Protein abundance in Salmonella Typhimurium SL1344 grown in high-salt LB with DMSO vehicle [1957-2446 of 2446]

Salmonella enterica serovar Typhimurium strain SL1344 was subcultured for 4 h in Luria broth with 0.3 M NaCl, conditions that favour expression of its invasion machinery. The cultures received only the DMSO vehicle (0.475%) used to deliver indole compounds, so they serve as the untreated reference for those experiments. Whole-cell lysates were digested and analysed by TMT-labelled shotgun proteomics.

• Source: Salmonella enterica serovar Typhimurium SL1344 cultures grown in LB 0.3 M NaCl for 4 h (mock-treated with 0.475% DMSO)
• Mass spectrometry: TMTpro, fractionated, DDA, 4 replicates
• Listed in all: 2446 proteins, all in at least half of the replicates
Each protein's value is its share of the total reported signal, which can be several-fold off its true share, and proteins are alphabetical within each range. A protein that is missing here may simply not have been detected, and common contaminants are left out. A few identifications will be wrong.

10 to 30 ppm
Id,Name
anmK,conserved hypothetical protein
apbA,2-dehydropantoate 2-reductase
citB,transcriptional regulatory protein
dcm,DNA-cytosine methyltransferase
exo,5'-3' exonuclease
flgL,flagellar hook-associated protein 3
fliA,RNA polymerase sigma transc
fliI,flagellum-specific ATP synthase
FQ312003.1_prot_CBW16940.1_841,conserved hypothetical protein
FQ312003.1_prot_CBW17060.1_961,hypothetical bacteriophage lipoprotein
FQ312003.1_prot_CBW17096.1_997,conserved hypothetical protein
FQ312003.1_prot_CBW17157.1_1058,hypothetical secreted protein
FQ312003.1_prot_CBW17340.2_1241,conserved hypothetical protein
FQ312003.1_prot_CBW17518.1_1422,hypothetical ABC transporter periplasmic binding protein
FQ312003.1_prot_CBW17554.1_1458,outer membrane protein
FQ312003.1_prot_CBW17556.1_1460,hypothetical ATP/GTP-binding protein
FQ312003.1_prot_CBW17573.1_1477,conserved hypothetical protein
FQ312003.1_prot_CBW17586.1_1490,hypothetical exported protein
FQ312003.1_prot_CBW17690.1_1594,conserved hypothetical DNA-binding protein
FQ312003.1_prot_CBW17810.1_1715,hydrogenase-1 large chain (nifE hydrogenase)
FQ312003.1_prot_CBW18066.1_1971,predicted bacteriophage protein
FQ312003.1_prot_CBW18199.1_2105,hypothetical efflux system protein
FQ312003.1_prot_CBW18476.1_2383,hypothetical ion-channel protein
FQ312003.1_prot_CBW18797.1_2705,hypothetical competence protein
FQ312003.1_prot_CBW18998.1_2906,hypothetical regulatory protein
FQ312003.1_prot_CBW19206.1_3114,possible hydrolase
FQ312003.1_prot_CBW19229.1_3137,hypothetical protein
FQ312003.1_prot_CBW19320.1_3229,probable carbohydrate kinase
FQ312003.1_prot_CBW19425.1_3335,LysR-family transcriptional regulator
FQ312003.1_prot_CBW19710.1_3620,hypothetical acetyltransferase
FQ312003.1_prot_CBW19825.1_3736,hypothetical transferase
FQ312003.1_prot_CBW20329.1_4242,hypothetical anaerobic dimethyl sulfoxide reductase chain A
FQ312003.1_prot_CBW20339.1_4252,conserved hypothetical protein
ftsW,cell division protein FtsW
fucU,fuscose operon fucU protein
galS,mgl repressor and galactose ultrainduction factor
gatY,tagatose-bisphosphate aldolase
glxK,glycerate kinase
hdeB,hypothetical secreted protein
hisA,N-(5'-phospho-L-ribosyl-formimino)-5-amino-1-(5'-phosphoribosyl)-4-imidazolecarboxamide isomerase
hisH,Imidazole glycerol phosphate synthase subunit hisH
holA,"DNA polymerase III, delta subunit"
hscB,Co-chaperone protein hscB
hybD,hydrogenase-2 component protein
hypA,hydrogenase nickel incorporation protein (HypA)
kdpD,sensor pr
kefC,glutathione-regulated potassium-efflux system protein KefC
lrhA,NADH dehydrogenase operon transcriptional regulator
menF,isochorismate synthase
miaA,tRNA delta-2-isopentenylpyrophosphate (IPP) transferase
mltB,membrane-bound lytic transglycosylase B precursor
mobA,molybdopterin-guanine dinucleotide biosynthesis protein A
msrA,peptide methionine sulfoxide reductase
mviM,hypothetical virulence factor MviM
orf319,hypothetical pathogenicity island protein
pdxAa,pyridoxal phosphate biosynthetic protein PdxA
pgtB,phosphoglycerate transport system sensor protein PgtB
phnR,probable regulator of 2-aminoethylphosphonate uptake and metabolism operon
pocR,pdu/cob regulatory protein PocR
ppnK,conserved hypothetical protein
proY,proline-specific permease ProY
pspC,bacteriophage shock protein C
rfaJ,"lipopolysaccharide 1,2-glucosyltransferase"
rfaY,lipopolysaccharide core biosynthesis protein
rnfH,conserved hypothetical protein
rpoE,RNA polymerase sigma-E factor (sigma-24)
rsdB,resolvase
rspA,starvation sensing protein RspA
smp,hypothetical membrane protein
ssrA,two-component sensor kinase
torR,torCAD operon transcriptional regulatory protein
traD,"conjugative transfer, DNA transport protein"
treF,cytoplasmic trehalase
uppS,undecaprenyl pyrophosphate synthetase
xerD,Tyrosine recombinase xerD.
yadB,glutamyl-tRNA synthetase-related protein
yafD,hypothetical protein
yaiI,conserved hypothetical protein
ybaW,conserved hypothetical protein
ybdK,conserved hypothetical protein
ybfE,conserved hypothetical protein
ybhS,hypothetical inner membrane protein
ybjR,hypothetical N-acetylmuramoyl-L-alanine amidase
ybjT,conserved hypothetical protein
ychK,conserved hypothetical protein
ydeW,hypothetical regulatory protein
yedI,conserved hypothetical integral membrane protein
yegD,conserved hypothetical protein
yeiE,hypothetical transcriptional regulator
yfbS,hypothetical sodium/sulphate transporter
yfdC,hypothetical membrane protein
yfeJ,hypothetical amidotransferase
yfhH,hypothetical transcriptional regulator
ygcH,conserved hypothetical protein
ygfB,conserved hypothetical protein
yjaH,conserved hypothetical protein
yjjV,conserved hypothetical protein
ynfC,conserved hypothetical protein
yqjK,conserved hypothetical protein

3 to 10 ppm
Gene or accession,Protein
aac,aminoglycoside 6'-N-acetyltransferase
acpD,Acyl carrier protein phosphodiesterase
acrR,potential acrAB operon repressor
adiC,Arginine-Agmatine antiporter
allA,ureidoglycolate hydrolase
allB,allantoinase
amiB,N-acetylmuramoyl-L-alanine amidase
ampD,"1,6-anhydro-N-acetylmuramyl-L-alanine amidase AmpD"
amyA,cytoplasmic alpha-amylase
araA,L-arabinose isomerase
arnT,melittin resistance protein PqaB
aroL,shikimate kinase II
artJ,arginine-binding periplasmic protein 2 precursor
assT,probable arylsulfate sulfotransferase
astA,arginine N-succinyltransferase
avrA,Type III secretion system effector protein-regulator of Salmonella-induced inflammatory response
baeS,hypothetical two-component system sensor kinase
bioH,hypothetical biotin biosynthesis protein
caiF,transcriptional activator CaiF
cbiA,"Cobyrinic acid A,C-diamide synthase."
cbiD,Putative cobalt-precorrin-6A synthase
cbiP,hypothetical cobyric acid synthase
cbiT,precorrin-8W decarboxylase
ccmC2,protoheme transport protein
celF,phospho-beta-glucosidase B
celG,conserved hypothetical protein
citE2,citrate lyase beta chain
citT,citrate carrier
clcA,hypothetical membrane protein
cobD,hypothetical aminotransferase CobD
copS,histidine kinase
cyaY,CyaY protein
dam,DNA adenine methylase
dedA,DedA protein (dsg-1 protein)
dedD,DedD protein
dinG,probable ATP-dependent helicase DinG
dkgB,hypothetical oxidoreductase
dppC,dipeptide transport system permease protein DppC
dppD,dipeptide transport ATP-binding protein DppD
ego,hypothetical ABC transporter ATP-binding protein
elaC,Ribonuclease Z
entC,isochorismate synthase EntC
entE,"2,3-dihydroxybenzoate-AMP ligase"
eutM,ethanolamine utilization protein
eutQ,hypothetical ethanolamine utilization protein EutQ
exbD,biopolymer transport ExbD protein
feoA,hypothetical ferrous iron transport protein
feoB,ferrous iron transport protein B
fes,enterochelin esterase
fhuB,ferrichrome transport protein FhuB precursor
fhuC,ferrichrome transport ATP-binding protein FhuC
fimH,FimH protein precursor
fkpB,probable FkbB-type 16 kD peptidyl-prolyl cis-trans isomerase
flgE,flagellar hook protein FlgE
flgH,Flagellar L-ring protein precursor
FQ312003.1_prot_CBW16184.1_83,probable secreted protein
FQ312003.1_prot_CBW16186.1_85,hypothetical sulfatase
FQ312003.1_prot_CBW16440.1_340,hypothetical protein
FQ312003.1_prot_CBW16448.1_348,hypothetical cation transport atpase (ec 3.6.1.-)
FQ312003.1_prot_CBW16455.1_355,probable terminal oxidase subunit I
FQ312003.1_prot_CBW16655.1_555,conserved hypothetical protein
FQ312003.1_prot_CBW16660.1_560,similar to a hypothetical phospohtase isomerase
FQ312003.1_prot_CBW17046.1_947,predicted bacteriophage protein
FQ312003.1_prot_CBW17132.1_1033,hypothetical exported protein
FQ312003.1_prot_CBW17282.1_1183,hypothetical heat shock protein
FQ312003.1_prot_CBW17293.1_1194,conserved hypothetical protein
FQ312003.1_prot_CBW17396.1_1297,conserved hypothetical protein
FQ312003.1_prot_CBW17552.2_1456,hypothetical membrane protein
FQ312003.1_prot_CBW17553.1_1457,hypothetical exported protein
FQ312003.1_prot_CBW17566.1_1470,hypothetical alcohol dehydrogenase
FQ312003.1_prot_CBW17637.1_1541,conserved hypothetical protein
FQ312003.1_prot_CBW17668.1_1572,hypothetical protein
FQ312003.1_prot_CBW17700.1_1604,hypothetical oxidoreductase
FQ312003.1_prot_CBW17864.1_1769,hypothetical exported protein
FQ312003.1_prot_CBW17960.1_1865,Putative sugar phosphate isomerase
FQ312003.1_prot_CBW17967.1_1872,hypothetical exported protein
FQ312003.1_prot_CBW18011.2_1916,conserved hypothetical protein
FQ312003.1_prot_CBW18044.1_1949,capsid related protein
FQ312003.1_prot_CBW18251.1_2157,"hypothetical gentisate 1,2-dioxygenase"
FQ312003.1_prot_CBW18416.1_2322,hypothetical transcriptional regulator
FQ312003.1_prot_CBW18429.1_2335,conserved hypothetical protein
FQ312003.1_prot_CBW18570.1_2478,conserved hypothetical inner membrane protein
FQ312003.1_prot_CBW18675.1_2583,predicted bacteriophage protein
FQ312003.1_prot_CBW18688.1_2596,predicted bacteriophage protein
FQ312003.1_prot_CBW18812.1_2720,conserved hypothetical protein
FQ312003.1_prot_CBW18816.1_2724,hypothetical protein
FQ312003.1_prot_CBW18823.1_2731,bacteriophage P4 DNA primase
FQ312003.1_prot_CBW18886.1_2794,conserved hypothetical protein
FQ312003.1_prot_CBW18983.1_2891,salmonella pathogenicity island 1 protein
FQ312003.1_prot_CBW18992.1_2900,conserved hypothetical protein
FQ312003.1_prot_CBW19000.1_2908,conserved hypothetical protein
FQ312003.1_prot_CBW19194.1_3102,hypothetical LysR-family transcriptional regulator
FQ312003.1_prot_CBW19324.1_3233,PTS system fructose-specific EIIbc component
FQ312003.1_prot_CBW19578.1_3488,conserved hypothetical protein
FQ312003.1_prot_CBW19661.1_3571,gntR family regulatory protein
FQ312003.1_prot_CBW19739.1_3649,hypothetical sugar kinase
FQ312003.1_prot_CBW19832.1_3743,hypothetical glycosyl hydrolase
FQ312003.1_prot_CBW19851.1_3762,hypothetical DeoR-family transcriptional regulator
FQ312003.1_prot_CBW19857.1_3768,hypothetical protein
FQ312003.1_prot_CBW20070.1_3983,hypothetical DNA-binding protein
FQ312003.1_prot_CBW20374.1_4287,hypothetical arginine-binding periplasmic protein
FQ312003.1_prot_CBW20459.1_4373,hypothetical protein
FQ312003.1_prot_CBW20465.1_4379,conserved hypothetical protein
FQ312003.1_prot_CBW20481.1_4395,hypothetical transcriptional regulator
FQ312003.1_prot_CBW20482.1_4396,hypothetical membrane protein
frwD,"PTS system, component IIB"
glaH,Glutarate 2-hydroxylase
hcaT,hypothetical 3-phenylpropionate permease
hemF,"Coproporphyrinogen III oxidase, aerobic"
hisG,ATP phosphoribosyltransferase
hnr,hypothetical regulatory protein
holC,"DNA polymerase III, chi subunit"
hpaR,homoprotocatechuate degradative operon repressor
hyaA,hydrogenase-1 small subunit
hyaD2,hydrogenase 1 maturation protease
hybB,probable hydrogenase-2 cytochrome b subunit
hydH,two-component system sensor protein
hypC,hydrogenase isoenzymes formation protein HypC
idi,Isopentenyl-diphosphate delta-isomerase
ilvY,LysR-family regulatory protein for ilvC expression
int,bacteriophage integrase
iolA,Myo-inositol metabolism
iolD,Myo-inositol metabolism
ispF,"2-C-methyl-D-erythritol 2,4-cyclodiphosphate synthase"
kdpB,potassium-transporting ATPase B chain
leuA,2-isopropylmalate synthase
lysR,transcriptional activator protein LysR
malZ,maltodextrin glucosidase
marT,hypothetical transcriptional regulator (MarT)
mgsA,methylglyoxal synthase
mgtB,"Magnesium transport ATPase, P-type 2"
miaE,tRNA hydroxylase
mig-14,hypothetical transcriptional regulator
mntH,Probable manganese transport protein mntH.
moaE,"molybdopterin converting factor, subunit 2"
mobB,molybdopterin-guanine dinucleotide biosynthesis protein B
modF,hypothetical molybdenum transport ATP-binding protein ModF (photorepair protein PhrA)
msyB,acidic protein MsyB
mtgA,monofunctional biosynthetic peptidoglycan transglycosylase
murQ,hypothetical phophosugar binding protein
napC,cytochrome c-type protein NapC
narP,nitrate/nitrite response regulator protein NarP
nhaR,transcriptional activator protein NhaR
nikR,nickel responsive regulator
nirD,nitrite reductase (NAD(P)H) small subunit
pabC,4-amino-4-deoxychorismate lyase
pagP,antimicrobial peptide resistance and lipid A acylation protein
pduG,propanediol utilization protein
pflF,hypothetical formate acetyltransferase 3
pgtE,outer membrane protease E
phoR,phosphate regulon sensor protein PhoR
phrB,deoxyribodipyrimidine photolyase
pldB,lysophospholipase L2
potE,putrescine-ornithine antiporter
potF,putrescine-binding periplasmic protein precursor
priC,primosomal replication protein N
prpB,carboxyvinyl-carboxyphosphonate phosphorylmutase
prpR,propionate catabolism operon regulatory protein
purN,phosphoribosylglycinamidine myltransferase
rbsD,high affinity ribose transport protein RbsD
rbsR,ribose operon repressor
recEb,exodeoxyribonuclease VIII
recF,recF protein
recQ,ATP-dependent DNA helicase
rffC,lipopolysaccharide biosynthesis protein
rffG,UDP-N-acetylglucosamine epimerase (UDP-GlcNAc-2-epimerase)
rhaA,L-rhamnose isomerase
rimK,ribosomal protein S6 modification protein
rnfE,Electron transport complex protein rnfE
rrmA,rRNA guanine-N1-methyltransferase
rseA,sigma-E factor negative regulatory protein
rspB,starvation sensing protein RspB
rtcR,transcriptional regulatory protein.
rumB,hypothetical RNA methyltransferase
sanA,vancomycin resistance protein
sapC,peptide transport system permease protein SapC
sbcD,exonuclease SbcD
sbp,periplasmic sulphate binding protein
sciX,conserved hypothetical protein (SPI-6 associated)
sgaB,hypothetical PTS system IIB protein
sirC,Transcriptional regulator SirC
slyX,conserved hypothetical protein
spoU,tRNA (guanosine-2'-O)-methyltransferase
sseK1,Type III secretion system effector protein
tatE,sec-independent protein translocase protein TatE
thiK,conserved hypothetical protein
traI,"conjugative transfer, oriT nicking-unwinding protein"
treR,trehalose operon repressor
trmB,conserved hypothetical protein
trpH,conserved hypothetical protein
ttrS,"hypothetical histidine kinase, two component regulatory protein"
ubiA,4-hydroxybenzoate octaprenyl transferase
wcaK,colanic acid biosynthesis protein
xseB,exodeoxyribonuclease small subunit
yafC,hypothetical transcriptional regulator
yajI,hypothetical lipoprotein
ybaO,hypothetical transcriptional regulator
ybaY,conserved hypothetical lipoprotein
ybfN,hypothetical lipoprotein
ybgF,hypothetical exported protein
ybhO,hypothetical phospholipase
ybhP,conserved hypothetical protein
ybiH,hypothetical tetR-family transcriptional regulator
ybiK,hypothetical L-asparaginase
ybiU,conserved hypothetical protein
ycbG,conserved hypothetical protein
yceA,conserved hypothetical protein
yceB,conserved hypothetical protein
ycfQ,hypothetical TetR-family regulatory protein
ycgR,conserved hypothetical protein
yciR,conserved hypothetical protein
ydcR,hypothetical regulatory protein
yeaB,conserved hypothetical protein
yeaJ,conserved hypothetical membrane protein
yecD,hypothetical hydrolase
yecF,conserved hypothetical protein
yecP,conserved hypothetical protein
yedF,conserved hypothetical protein
yegE,hypothetical membrane protein
yegV,hypothetical sugar kinase
yehU,hypothetical two-component system sensor kinase
yehY,hypothetical permease transmembrane component
yejB,hypothetical binding-protein-dependent transporter
yejE,hypothetical binding-protein-dependent transporter
yejF,hypothetical ABC-transporter ATP-binding protein
yejH,hypothetical helicase
yfaO,conserved hypothetical protein
yfcC,hypothetical membrane protein
yfcH,conserved hypothetical protein
yfcN,conserved hypothetical protein
yfeC,conserved hypothetical protein
yfhG,hypothetical membrane protein
yfjG,conserved hypothetical protein
ygaE,hypothetical transcriptional regulator
ygbJ,conserved hypothetical protein
ygbK,conserved hypothetical protein
ygiR,conserved hypothetical protein
yhbJ,conserved hypothetical protein
yhbV,conserved hypothetical protein
yheT,conserved hypothetical protein
yhhP,conserved hypothetical protein
yhhY,hypothetical acetyltransferase
yhiH,hypothetical ABC transporter ATP-binding protein
yhjW,hypothetical membrane protein
yicI,hypothetical glycosyl hydrolase
yieE,conserved hypothetical protein
yieM,conserved hypothetical protein
yieP,hypothetical 20.8 kDa protein in rbsr-rrsc intergenic region
yigI,conserved hypothetical protein
yigL,conserved hypothetical protein
yigZ,conserved hypothetical protein
yihT,hypothetical aldolase
yiiQ,conserved hypothetical protein
yijO,hypothetical AraC-family transcriptional regulator
yjaB,hypothetical acetyltransferase
yjeE,conserved hypothetical protein
yjfO,hypothetical exported protein
ylaC,hypothetical membrane protein
ymdC,conserved hypothetical protein
ynaI,hypothetical membrane protein
yneC,conserved hypothetical protein
yneH,probable glutaminase
yneI,hypothetical oxidoreductase
yobA,hypothetical cation resistance protein
yojI,hypothetical ABC transporter ATP-binding protein
ypfG,hypothetical exported protein
yraO,probable phosphoheptose isomerase
yrbI,conserved hypothetical protein
yrfG,hypothetical hydrolase
zipA,cell division protein
znuC,high-affinity zinc uptake system ATP-binding protein

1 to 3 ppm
Gene or accession,Protein name
aegA,hypothetical oxidoreductase
alkA,DNA-3-methyladenine glycosidase II
argA,Amino-acid acetyltransferase
argB,acetylglutamate kinase
bioDb,Dethiobiotin synthetase
birA,bifunctional protein: biotin operon repressor and biotin-
cysA,sulphate transport ATP-binding protein CysA
dnaT,primosomal protein I
entB,isochorismatase
flgM,negative regulator of flagellin synthesis (anti-sigma factor)
fliP,flagellar biosynthetic protein FliP
FQ312003.1_prot_CBW16182.1_81,hypothetical lipoprotein
FQ312003.1_prot_CBW16336.1_236,hypothetical secreted chitinase
FQ312003.1_prot_CBW16438.1_338,hypothetical rtn protein
FQ312003.1_prot_CBW16602.1_502,outer membrane protein
FQ312003.1_prot_CBW16986.1_887,hypothetical transcriptional activator
FQ312003.1_prot_CBW17034.1_935,hypothetical transcriptional regulator
FQ312003.1_prot_CBW17053.1_954,DNA Damage Inducible Protein
FQ312003.1_prot_CBW17331.1_1232,hypothetical exported protein
FQ312003.1_prot_CBW17640.1_1544,conserved hypothetical protein
FQ312003.1_prot_CBW18058.1_1963,predicted bacteriophage protein
FQ312003.1_prot_CBW18250.1_2156,FAA-hydrolase-family protein
FQ312003.1_prot_CBW18253.1_2159,hypothetical transcriptional regulator
FQ312003.1_prot_CBW18269.1_2175,hypothetical L-serine dehydratase
FQ312003.1_prot_CBW18352.1_2258,hypothetical transcriptional regulator
FQ312003.1_prot_CBW18702.1_2610,bacteriophage integrase
FQ312003.1_prot_CBW18827.1_2735,conserved hypothetical protein
FQ312003.1_prot_CBW18832.2_2740,hypothetical transcriptional regulator
FQ312003.1_prot_CBW19039.1_2947,conserved hypothetical protein
FQ312003.1_prot_CBW19099.1_3007,probable amino acid transport protein
FQ312003.1_prot_CBW19265.1_3173,disulfide isomerase
FQ312003.1_prot_CBW19418.1_3328,conserved hypothetical protein
FQ312003.1_prot_CBW19692.1_3602,conserved hypothetical protein
FQ312003.1_prot_CBW19746.1_3656,hypothetical protein
FQ312003.1_prot_CBW20223.1_4136,predicted bacteriophage protein
FQ312003.1_prot_CBW20340.1_4253,Putative acetyltransferase
FQ312003.1_prot_CBW20556.1_4470,"PTS transport system, IIB component"
fsr,fosmidomycin resistance protein
garRa,2-hydroxy-3-oxopropionate reductase
gcl,glyoxylate carboligase
gcpA,"Biofilm formation in nutrient-deficient medium, ATM"
hcp,"hydroxylamine reductase, hybrid cluster"
hpaG,4-hydroxyphenylacetate degradation bifunctional isomerase decarboxylase
hycE,formate hydrogenlyase subunit 5
iciA,chromosome intitiation inhibitor
iolG1,Myo-inositol metabolism
kil,death on curing protein
maf-b,conserved hypothetical protein
mdlB,hypothetical ABC transporter ATP-binding membrane protein
metF,"5,10 methylenetetrahydrofolate reductase"
narX,nitrate/nitrite sensor protein NarX
nudF,conserved hypothetical protein
pabA,"para-aminobenzoate synthase, glutamine amidotransferase component II"
pduS,propanediol utilization ferredoxin
perM,hypothetical membrane protein
phoH,PhoH protein (phosphate starvation-inducible protein PsiH)
plsX,Fatty acid/phospholipid synthesis protein plsX.
pstA,phosphate transport system permease protein
rlgA,putative resolvase
rnfB,Electron transport complex protein rnfB
rseC,sigma-E factor regulatory protein RseC
rtcB,hypothetical protein
SC4B5.11c,hypothetical formate dehydrogenase H
smvA,methyl viologen resistance protein SmvA
tesA,acyl-coA thioesterase I
thiM,Hydroxyethylthiazole kinase
torD,TorD protein
traB,conjugative transfer assembly protein
traS,"conjugative transfer, surface exclusion protein"
yabN,hypothetical ABC transporter periplasmic solute binding protein
yaeQ,conserved hypothetical protein
yaiA,conserved hypothetical protein
ybaP,conserved hypothetical protein
ycfX,hypothetical ROK-family protein
ycgN,hypothetical protein
ychA,hypothetical regulator
ydcN,hypothetical DNA-binding protein
yddE,conserved hypothetical protein
ydeY,hypothetical ABC transporter permease protein
yebA,conserved hypothetical protein
yebG,conserved hypothetical protein
yegU,hypothetical hydrolase
yfhD,hypothetical exported protein
yfiC,conserved hypothetical protein
ygiX,probable two-component system response regulator.
yheN,conserved hypothetical protein
yhhA,hypothetical protein
yhiQ,conserved hypothetical protein
yiaC,hypothetical acetyltransferase
yihG,hypothetical acyltransferase
yihV,hypothetical sugar kinase
yjcH,hypothetical membrane protein
yrbB,possible anti-sigma factor antagonist
ytfG,conserved hypothetical protein

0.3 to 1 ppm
Id,Description
ansP,L-asparagine permease
aroQ,chorismate mutase
coaD,phosphopantetheine adenylyltransferase
comE1,competence gene-DNA binding and transport
cysM,cysteine synthase B
FQ312003.1_prot_CBW16740.1_640,hypothetical sigma-54 dependent transcriptional regulator
FQ312003.1_prot_CBW17808.1_1713,conserved hypothetical protein
FQ312003.1_prot_CBW18777.1_2685,hypothetical bacteriophage tail fibre protein
FQ312003.1_prot_CBW18838.1_2746,hypothetical hexulose 6 phosphate synthase
FQ312003.1_prot_CBW18885.1_2793,hypothetical transcriptional regulator
FQ312003.1_prot_CBW20524.1_4438,hypothetical protein
gatR,galactitol utilization operon repressor
gtgA,hypothetical bacteriophage encoded virulence protein
hslJ,heat shock protein (hslJ)
mngB,Mannosyl-3-phosphoglycerate phosphatase
ogt,O6-methylguanine-DNA-alkyltransferase
rfaZ,lipopolysaccharide core biosynthesis protein RfaZ
spr,hypothetical lipoprotein
sseBb,enhanced serine sensitivity protein
torS,Two-component sensor protei
ydcK,hypothetical transferase
yegW,hypothetical gntR-family transcriptional regulator
yfeR,hypothetical transcriptional regulator
yhbU,hypothetical protease
yjbD,conserved hypothetical protein
yliC,hypothetical ABC transporter permease protein